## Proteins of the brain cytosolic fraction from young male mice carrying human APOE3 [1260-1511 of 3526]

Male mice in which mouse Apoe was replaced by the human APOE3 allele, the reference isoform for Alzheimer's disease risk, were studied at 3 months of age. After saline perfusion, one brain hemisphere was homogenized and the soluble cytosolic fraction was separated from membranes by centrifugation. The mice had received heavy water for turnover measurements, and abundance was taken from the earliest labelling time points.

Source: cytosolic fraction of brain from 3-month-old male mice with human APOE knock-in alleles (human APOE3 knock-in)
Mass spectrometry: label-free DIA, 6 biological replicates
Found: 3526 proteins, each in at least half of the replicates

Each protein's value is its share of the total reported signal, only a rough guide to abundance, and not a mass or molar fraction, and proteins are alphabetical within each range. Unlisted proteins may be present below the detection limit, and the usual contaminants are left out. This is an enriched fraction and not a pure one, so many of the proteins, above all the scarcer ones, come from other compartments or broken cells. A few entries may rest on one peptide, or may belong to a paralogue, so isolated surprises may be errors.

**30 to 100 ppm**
Abce1
Abracl
Acaca
Acad9
Acp6
Acss1
Acss2
Adprs
Ahcyl1
Aimp2
Ak2
Ak5
Akr1b8
Alyref
Arfgap1
Arglu1
Arhgap5
Arl1
Arl2
Arl6ip5
Armc8
Asap1
Atg3
Atp6v1g1
Atp8a1
Atxn10
Avl9
Bag5
Baiap2
Braf
Bsn
Bzw1
Cadm4
Camk1
Camk2g
Caprin1
Cbs
Ccdc124
Cd47
Cdv3
Chkb
Clip1
Clu
Clvs1
Commd9
Cpe
Cplx2
Csde1
Csnk2a2
Ctps1
Cul1
Cul4a
Cyb5r3
Cyfip1
Czib
Dctn3
Dcx
Ddi2
Decr1
Denr
Dgkb
Dhdh
Dip2b
Dlg4
Dpp7
Ecpas
Eea1
Ehd4
Eif1b
Eif3e
Eif3h
Eif3j2
Eif3k
Eif4a3
Eif4e
Elavl2
Elavl3
Eloc
Ephx2
Epn2
Erp44
Ethe1
Ewsr1
Exoc1
Faf1
Farp1
Fkbp1b
Fkbp3
Flot2
Fntb
Fsd1
Fxr1
Gaa
Gabarapl2
Gak
Galk1
Galk2
Gcn1
Get4
Gga1
Ggps1
Gnaz
Gorasp2
Gprin1
Gspt1
Gstz1
Hcfc1
Hexb
Hint2
Hmgb3
Hnrnpa0
Hnrnpc
Hnrnpul2
Hpx
Htt
Huwe1
Iars2
Igsf8
Ilf2
Ilf3
Impdh2
Isoc2a
Jpt1
Katnal1
Klc2
Lcp1
M6pr
Macf1
Map7d1
Mark1
Mccc1
Me2
Me3
Mien1
Mob2
Mtmr1
Myef2
Myh9
Nadk2
Nckipsd
Ncoa7
Nf1
Ngef
Nisch
Nit1
Nit2
Nln
Nsmf
Nt5c3a
Nt5dc3
Nudcd3
Oplah
Oscp1
Pak2
Pcbd1
Pcbp3
Pdcd10
Pdcd6
Pde2a
Phactr1
Phkb
Pkia
Pklr
Plaa
Pmm2
Pnpo
Ppm1f
Ppp1r2
Ppp1r9b
Ppp2r2d
Ppp2r5a
Ppp6r3
Ppt1
Prpsap1
Ptgr2
Pycr3
Q91V76 – Ester hydrolase C11orf54 homolog
Qars1
QNG1
Rab31
Rab3gap2
Rab5b
Rab8a
Rab8b
Rabggtb
Rac3
Rap1a
Rdx
Rnf14
RO60
Rpl3
Rps26
Rps6ka2
Ruvbl2
Sae1
Sarnp
Scai
Scamp1
Scamp3
Scg2
Sec13
Sec22b
Serbp1
Serpinb1b
Sh3gl1
Sh3glb1
Shroom2
Slc25a3
Slc4a4
Smyd5
Snx4
Snx5
Sparcl1
Stam
Stard10
Stk24
Stk39
Strn
Suclg2
Supt5h
Tagln
Tagln2
Tardbp
Tars3
Tbcd
Tecr
Tm9sf2
Tnks1bp1
Tomm34
Trap1
Trio
Trnt1
Ttc1
Ttll12
U2af2
Uba2
Ube4a
Ubr4
Ubxn1
Uchl5
Upf1
Usp46
Vps13c
Vwa5a
Vwa8
Wasf3
Wasl
Wdr11
Wdr44
Wdr47
Wipi2
Znf207